SELP (P-selectin), Homo sapiens

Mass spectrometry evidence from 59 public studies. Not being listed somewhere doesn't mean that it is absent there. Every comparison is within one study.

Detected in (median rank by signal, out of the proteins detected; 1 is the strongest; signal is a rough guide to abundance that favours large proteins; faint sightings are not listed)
  platelets: rank 150 of 3100 (7 studies, 110 to 700)
  blood platelets: rank 150 of 2600 (4 studies, 140 to 310)
  leukocytes: rank 250 of 880 (1 study)
  cerebral thrombus: rank 260 of 530 (1 study)
  blood plasma: rank 490 of 930 (3 studies, 220 to 700)
  nucleus pulposus: rank 520 of 830 (1 study)
  thrombus: rank 780 of 1800 (2 studies, 270 to 1300)
  blood outgrowth endothelial cells: rank 1900 of 8300 (1 study)
  mural thrombus: rank 890 of 1700 (1 study)
  aqueous humor: rank 980 of 1500 (2 studies, 690 to 1300)
  blood: rank 1500 of 3400 (1 study)
  monocytes: rank 1400 of 3000 (1 study)
  peripheral blood mononuclear cells: rank 2300 of 6300 (3 studies, 1100 to 2500)
  peripheral blood leukemia cells: rank 2300 of 5800 (1 study)
  aortic endothelial cells: rank 2800 of 8600 (1 study)
  cardiac endothelial cells: rank 3000 of 8400 (1 study)
  CD34+ bone marrow cells: rank 2200 of 4100 (1 study)
  bone marrow plasma cells: rank 2700 of 5900 (1 study)
  synovial membrane: rank 3000 of 7000 (1 study)
  intermediate monocytes: rank 2400 of 4100 (1 study)
  liver endothelial cells: rank 3400 of 8400 (1 study)
  occipital artery: rank 2500 of 4200 (1 study)
  endothelial colony forming cells: rank 3900 of 8300 (1 study)
  colorectal tumor: rank 4600 of 10000 (1 study)
  vertebra: rank 3600 of 5700 (1 study)
  lung endothelial cells: rank 4600 of 8500 (1 study)
  HUVEC: rank 5500 of 8500 (1 study)

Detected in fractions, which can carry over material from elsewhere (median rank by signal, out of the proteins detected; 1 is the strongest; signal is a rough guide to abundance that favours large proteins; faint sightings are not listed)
  platelets, secretome: rank 91 of 1900 (1 study)
  leukocyte- and platelet-rich fibrin, culture medium: rank 78 of 900 (1 study)
  platelets, extracellular vesicles: rank 100 of 810 (1 study)
  blood plasma, extracellular vesicles: rank 250 of 2700 (2 studies, 130 to 370)
  blood plasma, depleted of abundant proteins: rank 260 of 2000 (4 studies, 200 to 560)
  plasma cells, cell surface: rank 790 of 3500 (1 study)

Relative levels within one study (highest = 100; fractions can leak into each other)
  HuH-1 cells 100, HepG2 cells 87, SNU-182 cells 86, Hep3B cells 70, down to PH5CM-LTb1 cells 14

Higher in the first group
  sorted CD14++CD16- classical blood monocytes of adults | ARDS vs healthy control | 3.3-fold (n=4)
  blood plasma fractions of elderly patients after depletion of abundant proteins | activated platelet-rich plasma vs platelet-poor plasma | 8.9-fold (n=32)
  cerebrospinal fluid from human patients | subarachnoid hemorrhage vs control | 2-fold (n=4)
  left ventricular myocardium of adult women | non-peripartum cardiomyopathy vs healthy donors | 1.4-fold (n=4)
  liver tissue of adults | autoimmune hepatitis vs metabolic dysfunction-associated steatotic liver disease | 1.6-fold (n=15)
  urine of adult people | CKD stage 3 vs healthy controls | 3.9-fold (n=6)
  urine of adult people | CKD stage 5 vs healthy controls | 4.9-fold (n=6)
  tissue-engineered human veins | reconditioning with whole blood vs decellularized | 8.2-fold (n=15)

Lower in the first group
  adrenal gland tissue from children | adrenocortical tumour vs normal adrenal tissue | 2.2-fold (n=32)
  CD34-positive hematopoietic stem cells from mobilized peripheral blood of healthy donors, expanded in vitro | 14 days on 2D polystyrene vs day 0 | 4.3-fold (n=4)
  CD34-positive hematopoietic stem cells from mobilized peripheral blood of healthy donors, expanded in vitro | 14 days on 3D PDMS scaffolds vs day 0 | 7-fold (n=4)
  early-stage non-small cell lung cancer tumours | large cell carcinoma vs adenocarcinoma | 1.7-fold (n=22)

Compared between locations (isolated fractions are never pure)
  Homo sapiens | subacromial bursa vs supraspinatus tendon | 2.7-fold higher (n=7)

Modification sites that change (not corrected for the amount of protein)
  Y64 phosphotyrosine (P16109): washed blood platelets from healthy adult volunteers | CRP-XL (10 µg/ml, 5 min) vs resting | 1.8-fold lower (n=5)